== Sncb, Beta-synuclein in Rattus norvegicus ==

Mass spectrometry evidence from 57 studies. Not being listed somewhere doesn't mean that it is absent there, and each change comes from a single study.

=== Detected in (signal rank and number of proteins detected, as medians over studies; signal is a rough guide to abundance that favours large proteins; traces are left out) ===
cerebellum molecular layer | rank 33 of 5100 (1 study)
cerebellar white matter | rank 63 of 4900 (1 study)
spinal cord | rank 97 of 5500 (4 studies, 66 to 170)
brain | rank 85 of 3200 (9 studies, middle half 62 to 170)
visual cortex | rank 70 of 1900 (1 study)
medial amygdala | rank 130 of 4500 (1 study)
spinal dorsal horn | rank 86 of 1700 (1 study)
hippocampus | rank 140 of 4000 (11 studies, middle half 70 to 1200)
neocortex | rank 130 of 3300 (1 study)
cerebral cortex | rank 170 of 3900 (1 study)
retina | rank 66 of 520 (2 studies, 51 to 82)
ependymal cells | rank 170 of 1100 (1 study)
trigeminal ganglion | rank 460 of 4800 (1 study)
cortical neurons | rank 380 of 3300 (2 studies, 320 to 450)
frontal cortex | rank 620 of 5800 (2 studies, 250 to 980)
lateral septum | rank 540 of 3800 (1 study)
INS-1E cells | rank 760 of 6300 (2 studies, 740 to 770)
PC12 cells | rank 590 of 3600 (3 studies, 580 to 820)
INS-1 cells | rank 760 of 5000 (1 study)
Sertoli cells | rank 1000 of 4400 (1 study)
testis | rank 840 of 3000 (4 studies, 580 to 1400)
nucleus accumbens | rank 1300 of 5900 (2 studies, 210 to 2500)
INS-1 832/13 cells | rank 990 of 3200 (1 study)
spermatocytes | rank 1500 of 4300 (1 study)
neurointermediate lobe of pituitary | rank 2200 of 7400 (2 studies, 1800 to 2600)
cultured neuronal cells | rank 2300 of 6300 (1 study)
heart primordium | rank 3200 of 7200 (1 study)

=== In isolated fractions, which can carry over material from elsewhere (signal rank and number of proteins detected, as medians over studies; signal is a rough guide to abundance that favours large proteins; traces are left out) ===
striatum, membranes | rank 140 of 2400 (1 study)
INS-1E cells, cytoplasm | rank 380 of 6800 (1 study)
hippocampus, synaptoneurosomes | rank 530 of 3800 (1 study)
prefrontal cortex, synaptosomes | rank 450 of 1800 (1 study)
hippocampus, synaptosomes | rank 530 of 2100 (1 study)
frontal cortex, synaptosomes | rank 1400 of 6700 (1 study)
INS-1E cells, nucleus | rank 1900 of 9300 (1 study)

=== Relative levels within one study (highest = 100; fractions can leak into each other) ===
brain 100, testis 6, skeletal muscle 1
testis 100, lung 12
fractions of INS-1E cells: cytoplasm 100, whole 42, nucleus 5, membranes 4

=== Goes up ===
ATG5 knockout vs wild type — rat PC12 cells (total cell lysate) — 1.6× (n=3)

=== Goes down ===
MCAO with 7 days reperfusion vs sham — right cerebral cortex of adult rats — 1.9× (n=4)
MCAO with 14 days reperfusion vs sham — right cerebral cortex of adult rats — 1.7× (n=4)

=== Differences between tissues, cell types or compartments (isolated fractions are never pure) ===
synaptic vesicle fraction vs synaptosome fraction — Rattus norvegicus brain — 29× lower (n=3)
brain vs liver — Rattus norvegicus — quantified only in brain (n=3)
cytoplasm vs total lysate — Rattus norvegicus INS-1E cells — 1.9× higher (n=3)
membrane fraction vs total lysate — Rattus norvegicus INS-1E cells — 9.6× lower (n=3)
nucleus vs total lysate — Rattus norvegicus INS-1E cells — 4.3× lower (n=3)
liver vs brain — Rattus norvegicus — quantified only in brain (n=8, technical repeats)
testis vs liver, both fresh frozen — Rattus norvegicus — quantified only in testis frozen (n=4)
testis vs kidney — Rattus norvegicus — quantified only in testis (n=4)